YitH/HolE acetyltransferase (GNAT) domain-containing protein (CELE_ZK228.3) in Caenorhabditis elegans [O46009]

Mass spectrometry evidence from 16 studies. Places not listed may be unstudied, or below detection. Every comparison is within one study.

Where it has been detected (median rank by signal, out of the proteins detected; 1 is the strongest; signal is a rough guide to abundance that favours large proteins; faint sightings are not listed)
  whole organism | rank 2100 of 4100 (6 studies, 1700 to 2900)
  whole body | rank 2600 of 5100 (3 studies, 2400 to 2900)
  whole animal | rank 2600 of 5000 (3 studies, 1100 to 2900)
  young adult | rank 3600 of 5400 (1 study)

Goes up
  single whole adult Caenorhabditis elegans worms; adult day 5 vs adult day 1: 2.3-fold (n=11)
  1-day-old adult Caenorhabditis elegans wild-type worms; cisplatin (300 ug/ml, 6 h) vs untreated: 1.7-fold (n=4)
  1-day-old adult Caenorhabditis elegans sek-1 mutant worms; cisplatin (300 ug/ml, 6 h) vs untreated, in sek-1 mutants: 1.4-fold (n=4)

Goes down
  single whole adult Caenorhabditis elegans worms; adult day 10 vs adult day 5: 2.1-fold (n=10)
  insoluble protein aggregates from Caenorhabditis elegans; day 6 vs day 0, wild type: 2.7-fold (n=3)
  whole Caenorhabditis elegans worms; ufd-3 mutant vs wild type: 1.7-fold (n=3)
  whole adult Caenorhabditis elegans worms fed E. coli HT115; ncl-1 RNAi vs control RNAi at adult day 12: 1.6-fold (n=5)
  whole 4-day-old adult Caenorhabditis elegans EG1285 unc-47p::GFP GABAergic reporter worms; 200 µg/mL silica nanoparticles vs water mock control: 4.8-fold (n=6)

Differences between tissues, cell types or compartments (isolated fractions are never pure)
  Caenorhabditis elegans; gonad vs intestine, single-worm tissue: 4.4-fold lower (n=6)